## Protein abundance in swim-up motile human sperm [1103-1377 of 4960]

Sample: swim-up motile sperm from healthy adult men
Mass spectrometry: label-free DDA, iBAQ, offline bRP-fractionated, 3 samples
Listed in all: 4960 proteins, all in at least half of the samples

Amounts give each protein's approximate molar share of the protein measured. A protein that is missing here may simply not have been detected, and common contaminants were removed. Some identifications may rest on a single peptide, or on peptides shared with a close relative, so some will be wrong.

Phenylalanine--tRNA ligase alpha subunit (FARSA) [Q9Y285]: 100 ppm; Mitochondrial inner membrane protease subunit 2 (IMMP2L) [Q96T52]: 100 ppm; Eukaryotic translation initiation factor 2 subunit 3 (EIF2S3) [P41091]: 100 ppm; Ciliary microtubule inner protein 4 (CIMIP4) [O43247]: 100 ppm; Spermatogenesis-associated protein 31D1 (SPATA31D1) [Q6ZQQ2]: 100 ppm; Small ribosomal subunit protein eS21 (RPS21) [P63220]: 100 ppm; ADP-ribosylation factor-like protein 3 (ARL3) [P36405]: 100 ppm; ADP-ribosylation factor-like protein 4A (ARL4A) [P40617]: 100 ppm; Aminopeptidase B (RNPEP) [Q9H4A4]: 100 ppm; Large ribosomal subunit protein eL29 (RPL29) [P47914]: 100 ppm; phospholipase A2 inhibitor and Ly6/PLAUR domain-containing protein (PINLYP) [A6NC86]: 100 ppm; Cysteine and histidine-rich domain-containing protein 1 (CHORDC1) [Q9UHD1]: 100 ppm; Ecto-ADP-ribosyltransferase 3 (ART3) [Q13508]: 100 ppm; Importin-4 (IPO4) [Q8TEX9]: 100 ppm; Mitochondrial proton/calcium exchanger protein (LETM1) [O95202]: 100 ppm; Carboxymethylenebutenolidase homolog (CMBL) [Q96DG6]: 99 ppm; Small ribosomal subunit protein eS28 (RPS28) [P62857]: 99 ppm; Golgi-associated RAB2 interactor protein 6 (GARIN6) [Q8NEG0]: 99 ppm; Diphosphomevalonate decarboxylase (MVD) [P53602]: 99 ppm; Protein HTATIP2 (HTATIP2) [Q9BUP3]: 99 ppm; EF-hand calcium-binding domain-containing protein 3 (EFCAB3) [Q8N7B9]: 99 ppm; Pyrroline-5-carboxylate reductase 3 (PYCR3) [Q53H96]: 98 ppm; DnaJ homolog subfamily C member 9 (DNAJC9) [Q8WXX5]: 98 ppm; Apolipoprotein E (APOE) [P02649]: 98 ppm; Cytosolic acyl coenzyme A thioester hydrolase (ACOT7) [O00154]: 98 ppm; 6-phosphofructo-2-kinase/fructose-2,6-bisphosphatase 2 (PFKFB2) [O60825]: 97 ppm; Dickkopf-like protein 1 (DKKL1) [Q9UK85]: 97 ppm; 3-hydroxyisobutyryl-CoA hydrolase, mitochondrial (HIBCH) [Q6NVY1]: 97 ppm; Small ribosomal subunit protein eS4, Y isoform 1 (RPS4Y1) [P22090]: 97 ppm.
Thiamine-triphosphatase (THTPA) [Q9BU02]: 97 ppm; General vesicular transport factor p115 (USO1) [O60763]: 97 ppm; Activating molecule in BECN1-regulated autophagy protein 1 (AMBRA1) [Q9C0C7]: 97 ppm; AP-1 complex subunit beta-1 (AP1B1) [Q10567]: 96 ppm; Spermatogenesis-associated protein 24 (SPATA24) [Q86W54]: 96 ppm; Gamma-glutamylcyclotransferase (GGCT) [O75223]: 96 ppm; Tubulin-folding cofactor B (TBCB) [Q99426]: 96 ppm; CMT1A duplicated region transcript 15 protein (CDRT15) [Q96T59]: 95 ppm; Mannose-6-phosphate isomerase (MPI) [P34949]: 95 ppm; IQ domain-containing protein F2 (IQCF2) [Q8IXL9]: 95 ppm; Transmembrane protease serine 12 (TMPRSS12) [Q86WS5]: 95 ppm; Dipeptidyl peptidase 3 (DPP3) [Q9NY33]: 95 ppm; Protein transport protein Sec61 subunit alpha isoform 2 (SEC61A2) [Q9H9S3]: 95 ppm; Secretory carrier-associated membrane protein 2 (SCAMP2) [O15127]: 95 ppm; ATP-dependent (S)-NAD(P)H-hydrate dehydratase (NAXD) [Q8IW45]: 94 ppm; Lipoprotein lipase (LPL) [P06858]: 94 ppm; Platelet-activating factor acetylhydrolase IB subunit alpha2 (PAFAH1B2) [P68402]: 94 ppm; Coiled-coil domain-containing protein 81 (CCDC81) [Q6ZN84]: 94 ppm; Eosinophil cationic protein (RNASE3) [P12724]: 94 ppm; N-terminal Xaa-Pro-Lys N-methyltransferase 1 (NTMT1) [Q9BV86]: 94 ppm; Anterior gradient protein 2 homolog (AGR2) [O95994]: 94 ppm; NADH dehydrogenase [ubiquinone] iron-sulfur protein 6, mitochondrial (NDUFS6) [O75380]: 94 ppm; Lon protease homolog, mitochondrial (LONP1) [P36776]: 94 ppm; Eukaryotic translation initiation factor 3 subunit I (EIF3I) [Q13347]: 94 ppm; Phospholipid phosphatase 1 (PLPP1) [O14494]: 94 ppm, detected in 2 of 3; Translationally-controlled tumor protein (TPT1) [P13693]: 93 ppm; IQ domain-containing protein F6 (IQCF6) [A8MYZ5]: 93 ppm; Large ribosomal subunit protein P1 (RPLP1) [P05386]: 93 ppm, detected in 2 of 3; Actin-related protein 2/3 complex subunit 3 (ARPC3) [O15145]: 93 ppm.
Eukaryotic translation initiation factor 3 subunit M (EIF3M) [Q7L2H7]: 92 ppm; Sulfotransferase 2B1 (SULT2B1) [O00204]: 92 ppm, detected in 2 of 3; Glucosamine-6-phosphate deaminase 1 (GNPDA1) [P46926]: 92 ppm; Peptidyl-prolyl cis-trans isomerase-like 3 (PPIL3) [Q9H2H8]: 92 ppm; Probable aminopeptidase NPEPL1 (NPEPL1) [Q8NDH3]: 92 ppm; STE20/SPS1-related proline-alanine-rich protein kinase (STK39) [Q9UEW8]: 92 ppm; Cysteine--tRNA ligase, cytoplasmic (CARS1) [P49589]: 92 ppm; NADH dehydrogenase [ubiquinone] 1 subunit C2 (NDUFC2/NDUFC2-KCTD14) [O95298]: 92 ppm; Intermembrane lipid transfer protein VPS13A (VPS13A) [Q96RL7]: 92 ppm; Cilia- and flagella-associated protein 410 (CFAP410) [O43822]: 91 ppm; Thioredoxin-dependent peroxide reductase, mitochondrial (PRDX3) [P30048]: 91 ppm; Metalloproteinase inhibitor 3 (TIMP3) [P35625]: 91 ppm; Translin-associated protein X (TSNAX) [Q99598]: 91 ppm; Centrin-1 (CETN1) [Q12798]: 91 ppm; NIF3-like protein 1 (NIF3L1) [Q9GZT8]: 91 ppm; Vimentin (VIM) [P08670]: 91 ppm; Octanoyl-[acyl-carrier-protein]:protein N-octanoyltransferase LIPT2, mitochondrial (LIPT2) [A6NK58]: 91 ppm; Centrosomal protein of 135 kDa (CEP135) [Q66GS9]: 91 ppm; Protein phosphatase methylesterase 1 (PPME1) [Q9Y570]: 91 ppm; Large ribosomal subunit protein eL19 (RPL19) [P84098]: 90 ppm; A-kinase-interacting protein 1 (AKIP1) [Q9NQ31]: 90 ppm, detected in 2 of 3; Glutathione synthetase (GSS) [P48637]: 90 ppm; Leucine-rich repeat-containing protein 18 (LRRC18) [Q8N456]: 90 ppm; V-type proton ATPase subunit G 1 (ATP6V1G1) [O75348]: 90 ppm; Nucleotide exchange factor SIL1 (SIL1) [Q9H173]: 90 ppm; V-type proton ATPase subunit E 2 (ATP6V1E2) [Q96A05]: 90 ppm; Heme-binding protein 2 (HEBP2) [Q9Y5Z4]: 90 ppm; Transmembrane protein 33 (TMEM33) [P57088]: 90 ppm; Protein Hikeshi (HIKESHI) [Q53FT3]: 90 ppm.
DnaJ homolog subfamily C member 3 (DNAJC3) [Q13217]: 89 ppm; Putative protein-lysine deacylase ABHD14B (ABHD14B) [Q96IU4]: 89 ppm; Nuclear protein localization protein 4 homolog (NPLOC4) [Q8TAT6]: 89 ppm; Emerin (EMD) [P50402]: 89 ppm; Polyadenylate-binding protein 1 (PABPC1) [P11940]: 89 ppm; Polyunsaturated fatty acid lipoxygenase ALOX15B (ALOX15B) [O15296]: 89 ppm; Mitochondrial inner membrane m-AAA protease component AFG3L2 (AFG3L2) [Q9Y4W6]: 89 ppm; 26S proteasome non-ATPase regulatory subunit 5 (PSMD5) [Q16401]: 88 ppm; E3 SUMO-protein ligase PIAS2 (PIAS2) [O75928]: 88 ppm; Spermatogenesis-associated protein 31C1 (SPATA31C1) [P0DKV0]: 88 ppm; Membrane-associated progesterone receptor component 1 (PGRMC1) [O00264]: 88 ppm; Glycogen phosphorylase, brain form (PYGB) [P11216]: 87 ppm; Glycogen synthase kinase-3 alpha (GSK3A) [P49840]: 87 ppm; Casein kinase I isoform gamma-3 (CSNK1G3) [Q9Y6M4]: 87 ppm; NADH dehydrogenase [ubiquinone] iron-sulfur protein 2, mitochondrial (NDUFS2) [O75306]: 87 ppm; Transmembrane protein 53 (TMEM53) [Q6P2H8]: 86 ppm; Large ribosomal subunit protein uL22 (RPL17) [P18621]: 86 ppm; Protein MIX23 (MIX23) [Q4VC31]: 86 ppm; NADH dehydrogenase [ubiquinone] flavoprotein 2, mitochondrial (NDUFV2) [P19404]: 86 ppm; Ras-related protein Rab-18 (RAB18) [Q9NP72]: 86 ppm; Lambda-crystallin homolog (CRYL1) [Q9Y2S2]: 86 ppm; Serine--tRNA ligase, cytoplasmic (SARS1) [P49591]: 86 ppm; Proteasome assembly chaperone 1 (PSMG1) [O95456]: 86 ppm; Radial spoke head protein 3 homolog (RSPH3) [Q86UC2]: 86 ppm; Mitochondrial fission 1 protein (FIS1) [Q9Y3D6]: 86 ppm; NF-kappa-B inhibitor epsilon (NFKBIE) [O00221]: 86 ppm, detected in 2 of 3; Dynein regulatory complex protein 10 (IQCD) [Q96DY2]: 85 ppm; Isocitrate dehydrogenase [NADP], mitochondrial (IDH2) [P48735]: 85 ppm; Leucine carboxyl methyltransferase 1 (LCMT1) [Q9UIC8]: 84 ppm.
Thymidylate kinase (DTYMK) [P23919]: 84 ppm; Cathepsin B (CTSB) [P07858]: 84 ppm; Armadillo repeat-containing protein 3 (ARMC3) [Q5W041]: 84 ppm; Protein lin-7 homolog A (LIN7A) [O14910]: 84 ppm; Heat shock protein 105 kDa (HSPH1) [Q92598]: 84 ppm; Mannose-1-phosphate guanylyltransferase catalytic subunit beta (GMPPB) [Q9Y5P6]: 84 ppm; Cocaine- and amphetamine-regulated transcript protein (CARTPT) [Q16568]: 84 ppm, detected in 2 of 3; Dynein regulatory complex subunit 2 (CCDC65) [Q8IXS2]: 84 ppm; Transmembrane protein 143 (TMEM143) [Q96AN5]: 83 ppm; Testisin (PRSS21) [Q9Y6M0]: 83 ppm; Beta-defensin 129 (DEFB129) [Q9H1M3]: 83 ppm; Ubiquitin-conjugating enzyme E2 R1 (CDC34) [P49427]: 83 ppm; DCN1-like protein 1 (DCUN1D1) [Q96GG9]: 83 ppm; Coiled-coil domain-containing protein 42 (CCDC42) [Q96M95]: 83 ppm; GLIPR1-like protein 2 (GLIPR1L2) [Q4G1C9]: 83 ppm; Testis anion transporter 1 (SLC26A8) [Q96RN1]: 83 ppm; Eukaryotic translation initiation factor 3 subunit B (EIF3B) [P55884]: 82 ppm; Small ribosomal subunit protein eS7 (RPS7) [P62081]: 82 ppm; Inositol-3-phosphate synthase 1 (ISYNA1) [Q9NPH2]: 82 ppm; Cell adhesion molecule CEACAM6 (CEACAM6) [P40199]: 82 ppm, detected in 2 of 3; COP9 signalosome complex subunit 6 (COPS6) [Q7L5N1]: 82 ppm, detected in 2 of 3; Nephronectin (NPNT) [Q6UXI9]: 82 ppm; Nucleoporin Nup37 (NUP37) [Q8NFH4]: 82 ppm; Polyribonucleotide nucleotidyltransferase 1, mitochondrial (PNPT1) [Q8TCS8]: 82 ppm; Calpain small subunit 1 (CAPNS1) [P04632]: 82 ppm; Serine/threonine-protein phosphatase 6 regulatory ankyrin repeat subunit A (ANKRD28) [O15084]: 81 ppm; Kinesin-like protein KIF9 (KIF9) [Q9HAQ2]: 81 ppm; Protein FAM161A (FAM161A) [Q3B820]: 81 ppm; Coiled-coil domain-containing protein 40 (CCDC40) [Q4G0X9]: 81 ppm.
Transmembrane protein 209 (TMEM209) [Q96SK2]: 81 ppm; Calcyclin-binding protein (CACYBP) [Q9HB71]: 81 ppm; Dynactin subunit 4 (DCTN4) [Q9UJW0]: 81 ppm; Xaa-Pro aminopeptidase 1 (XPNPEP1) [Q9NQW7]: 80 ppm; Damage-control phosphatase ARMT1 (ARMT1) [Q9H993]: 80 ppm; Protein SPMIP3 (SPMIP3) [Q5SVJ3]: 80 ppm; GrpE protein homolog 1, mitochondrial (GRPEL1) [Q9HAV7]: 80 ppm; (3R)-3-hydroxyacyl-CoA dehydrogenase (HSD17B8) [Q92506]: 80 ppm; Calcium-binding protein 39 (CAB39) [Q9Y376]: 80 ppm; Ubiquitin-like FUBI-ribosomal protein eS30 fusion protein (FAU) [P62861]: 79 ppm; Disintegrin and metalloproteinase domain-containing protein 29 (ADAM29) [Q9UKF5]: 79 ppm; NADPH oxidase 2 (CYBB) [P04839]: 79 ppm, detected in 2 of 3; Inorganic pyrophosphatase (PPA1) [Q15181]: 79 ppm; Peptidyl-prolyl cis-trans isomerase F, mitochondrial (PPIF) [P30405]: 79 ppm; Synaptobrevin homolog YKT6 (YKT6) [O15498]: 79 ppm; Coiled-coil domain-containing protein 27 (CCDC27) [Q2M243]: 79 ppm; Annexin A11 (ANXA11) [P50995]: 79 ppm; Protein FAM78A (FAM78A) [Q5JUQ0]: 78 ppm; Carboxypeptidase A5 (CPA5) [Q8WXQ8]: 78 ppm; U6 snRNA-associated Sm-like protein LSm3 (LSM3) [P62310]: 78 ppm; Epididymal secretory protein E3-alpha (EDDM3A) [Q14507]: 78 ppm; Eukaryotic peptide chain release factor subunit 1 (ETF1) [P62495]: 78 ppm; Peptide-N(4)-(N-acetyl-beta-glucosaminyl)asparagine amidase (NGLY1) [Q96IV0]: 78 ppm; Dynein light chain Tctex-type 3 (DYNLT3) [P51808]: 78 ppm, detected in 2 of 3; Histone H1.2 (H1-2/H1-4/H1-3/…) [P16403]: 78 ppm; Microtubule nucleation factor SSNA1 (SSNA1) [O43805]: 77 ppm; NADH dehydrogenase [ubiquinone] iron-sulfur protein 4, mitochondrial (NDUFS4) [O43181]: 77 ppm; Outer dynein arm-docking complex subunit 1 (ODAD1) [Q96M63]: 77 ppm; E3 ubiquitin-protein ligase RNF138 (RNF138) [Q8WVD3]: 77 ppm.
Gametocyte-specific factor 1-like (GTSF1L) [Q9H1H1]: 76 ppm; Alpha-actinin-1 (ACTN1) [P12814]: 76 ppm; Bifunctional coenzyme A synthase (COASY) [Q13057]: 76 ppm; Eukaryotic peptide chain release factor GTP-binding subunit ERF3A (GSPT1) [P15170]: 76 ppm; Metalloproteinase inhibitor 1 (TIMP1) [P01033]: 76 ppm; Septin-5 (SEPTIN5) [Q99719]: 76 ppm; Nucleophosmin (NPM1) [P06748]: 76 ppm; Coiled-coil domain-containing protein 183 (CCDC183) [Q5T5S1]: 76 ppm; Heat shock protein 75 kDa, mitochondrial (TRAP1) [Q12931]: 76 ppm; Dihydroxyacetone phosphate acyltransferase (GNPAT) [O15228]: 75 ppm; START domain-containing protein 10 (STARD10) [Q9Y365]: 75 ppm; IQ domain-containing protein F1 (IQCF1) [Q8N6M8]: 75 ppm; Mitochondrial import inner membrane translocase subunit TIM50 (TIMM50) [Q3ZCQ8]: 75 ppm; Sperm microtubule inner protein 11 (SPMIP11) [A0A1B0GTD5]: 75 ppm; Eukaryotic translation initiation factor 3 subunit F (EIF3F) [O00303]: 75 ppm; Spermatogenesis-associated protein 3 (SPATA3) [Q8NHX4]: 75 ppm, detected in 2 of 3; NADH dehydrogenase [ubiquinone] 1 alpha subcomplex subunit 12 (NDUFA12) [Q9UI09]: 75 ppm; Lipoma-preferred partner (LPP) [Q93052]: 75 ppm; Nuclear pore complex protein Nup88 (NUP88) [Q99567]: 75 ppm; Protein jagunal homolog 1 (JAGN1) [Q8N5M9]: 75 ppm; Phospholipid scramblase 2 (PLSCR2) [Q9NRY7]: 74 ppm; Zinc finger MYND domain-containing protein 12 (ZMYND12) [Q9H0C1]: 74 ppm; Septin-6 (SEPTIN6) [Q14141]: 74 ppm; Intraflagellar transport protein 25 homolog (IFT25) [Q9Y547]: 74 ppm; Serine/threonine-protein kinase VRK3 (VRK3) [Q8IV63]: 74 ppm; Vesicle-trafficking protein SEC22b (SEC22B) [O75396]: 74 ppm; Schlafen-like protein 1 (SLFNL1) [Q499Z3]: 73 ppm; Small membrane A-kinase anchor protein (C2orf88) [Q9BSF0]: 73 ppm; Eukaryotic translation initiation factor 3 subunit E (EIF3E) [P60228]: 73 ppm.
Histone H1.0 (H1-0) [P07305]: 73 ppm; Dehydrogenase/reductase SDR family member 7 (DHRS7) [Q9Y394]: 73 ppm; Nuclear pore complex protein Nup98-Nup96 (NUP98) [P52948]: 73 ppm; Protein FAM24B (FAM24B) [Q8N5W8]: 73 ppm; Superkiller complex protein 2 (SKIC2) [Q15477]: 73 ppm; NADH dehydrogenase [ubiquinone] 1 alpha subcomplex assembly factor 2 (NDUFAF2) [Q8N183]: 73 ppm; Dipeptidase 1 (DPEP1) [P16444]: 73 ppm; Thioredoxin domain-containing protein 12 (TXNDC12) [O95881]: 73 ppm; NEDD8-activating enzyme E1 catalytic subunit (UBA3) [Q8TBC4]: 73 ppm; Cilia- and flagella-associated protein 206 (CFAP206) [Q8IYR0]: 72 ppm; Ribosomal protein uL16-like (RPL10L) [Q96L21]: 72 ppm; PH and SEC7 domain-containing protein 3 (PSD3) [Q9NYI0]: 72 ppm; Erlin-1 (ERLIN1) [O75477]: 72 ppm; Dolichyl-diphosphooligosaccharide--protein glycosyltransferase subunit STT3A (STT3A) [P46977]: 72 ppm; Sphingomyelin phosphodiesterase 4 (SMPD4) [Q9NXE4]: 72 ppm; CTD nuclear envelope phosphatase 1 (CTDNEP1) [O95476]: 72 ppm; Peroxisomal membrane protein 11C (PEX11G) [Q96HA9]: 72 ppm; NADH dehydrogenase [ubiquinone] 1 alpha subcomplex subunit 10, mitochondrial (NDUFA10) [O95299]: 72 ppm; Catalase (CAT) [P04040]: 72 ppm; Large proline-rich protein BAG6 (BAG6) [P46379]: 72 ppm; Cilia- and flagella-associated protein 44 (CFAP44) [Q96MT7]: 72 ppm; Moesin (MSN) [P26038]: 72 ppm; Coiled-coil domain-containing protein 39 (CCDC39) [Q9UFE4]: 71 ppm; Cilia- and flagella-associated protein 184 (CFAP184) [Q2M329]: 71 ppm; Phosphomevalonate kinase (PMVK) [Q15126]: 71 ppm; Isoleucine--tRNA ligase, cytoplasmic (IARS1) [P41252]: 71 ppm; Platelet-activating factor acetylhydrolase IB subunit alpha1 (PAFAH1B3) [Q15102]: 71 ppm; UMP-CMP kinase (CMPK1) [P30085]: 71 ppm; Cytochrome b5 type B (CYB5B) [O43169]: 71 ppm.
S-adenosylhomocysteine hydrolase-like protein 1 (AHCYL1) [O43865]: 71 ppm; Endoplasmic reticulum-Golgi intermediate compartment protein 2 (ERGIC2) [Q96RQ1]: 71 ppm; Sodium/potassium-transporting ATPase subunit alpha-3 (ATP1A3) [P13637]: 71 ppm; Glypican-2 (GPC2) [Q8N158]: 71 ppm; Ubiquitin domain-containing protein 2 (UBTD2) [Q8WUN7]: 71 ppm; Rab-like protein 3 (RABL3) [Q5HYI8]: 70 ppm; Prosaposin (PSAP) [P07602]: 70 ppm; Dynein regulatory complex subunit 3 (DRC3) [Q9H069]: 70 ppm; Adenylate kinase 9 (AK9) [Q5TCS8]: 70 ppm; Reticulon-3 (RTN3) [O95197]: 70 ppm, detected in 2 of 3; Reactive oxygen species modulator 1 (ROMO1) [P60602]: 70 ppm; Apolipoprotein D (APOD) [P05090]: 70 ppm, detected in 2 of 3; Prostate stem cell antigen (PSCA) [O43653]: 69 ppm, detected in 2 of 3; Glucose-6-phosphate 1-dehydrogenase (G6PD) [P11413]: 69 ppm; NADH dehydrogenase [ubiquinone] 1 beta subcomplex subunit 7 (NDUFB7) [P17568]: 69 ppm; Lysophospholipase-like protein 1 (LYPLAL1) [Q5VWZ2]: 69 ppm; Leucine--tRNA ligase, mitochondrial (LARS2) [Q15031]: 69 ppm; Protein CIMAP1C (CIMAP1C) [Q8IXM7]: 69 ppm; Cilia- and flagella-associated protein 70 (CFAP70) [Q5T0N1]: 69 ppm; E3 ubiquitin-protein ligase PPP1R11 (PPP1R11) [O60927]: 69 ppm; AP-1 complex subunit mu-1 (AP1M1) [Q9BXS5]: 69 ppm; Armadillo repeat-containing protein 6 (ARMC6) [Q6NXE6]: 69 ppm; Lysophospholipase D GDPD1 (GDPD1) [Q8N9F7]: 69 ppm; AP-2 complex subunit alpha-1 (AP2A1) [O95782]: 69 ppm; Eukaryotic translation initiation factor 4E (EIF4E) [P06730]: 69 ppm; Huntingtin-interacting protein 1 (HIP1) [O00291]: 69 ppm; Dynein regulatory complex subunit 5 (TCTE1) [Q5JU00]: 68 ppm; Nuclear envelope phosphatase-regulatory subunit 1 (CNEP1R1) [Q8N9A8]: 68 ppm; Glycerol-3-phosphate dehydrogenase, mitochondrial (GPD2) [P43304]: 68 ppm.
AP-1 complex subunit gamma-1 (AP1G1) [O43747]: 68 ppm; Histone H1.5 (H1-5) [P16401]: 68 ppm; Acetyl-CoA acetyltransferase, cytosolic (ACAT2) [Q9BWD1]: 68 ppm; Gamma-secretase subunit APH-1B (APH1B) [Q8WW43]: 68 ppm; NEDD8-activating enzyme E1 regulatory subunit (NAE1) [Q13564]: 68 ppm; GDP-L-fucose synthase (GFUS) [Q13630]: 68 ppm; Dihydroorotate dehydrogenase (quinone), mitochondrial (DHODH) [Q02127]: 68 ppm; LYR motif-containing protein 1 (LYRM1) [O43325]: 68 ppm; Annexin A7 (ANXA7) [P20073]: 68 ppm; NADH dehydrogenase [ubiquinone] 1 alpha subcomplex subunit 9, mitochondrial (NDUFA9) [Q16795]: 67 ppm; Uncharacterized protein CXorf66 (CXorf66) [Q5JRM2]: 67 ppm; NADH dehydrogenase [ubiquinone] 1 beta subcomplex subunit 6 (NDUFB6) [O95139]: 67 ppm; Isochorismatase domain-containing protein 1 (ISOC1) [Q96CN7]: 67 ppm; Proteasome activator complex subunit 1 (PSME1) [Q06323]: 67 ppm.